**Ndufb6, NADH dehydrogenase [ubiquinone] 1 beta subcomplex subunit 6 in Mesocricetus auratus**

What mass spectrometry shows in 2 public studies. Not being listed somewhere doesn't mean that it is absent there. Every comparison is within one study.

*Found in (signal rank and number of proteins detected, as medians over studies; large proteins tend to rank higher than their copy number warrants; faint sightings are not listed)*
* inferior colliculus	#910 of 5000 (1 study)
* BHK-21 cells	#3500 of 7000 (1 study)

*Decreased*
* 4 °C cold exposure vs 37 °C, in hamster BHK-21 fibroblast cells: 1.3× (n=4)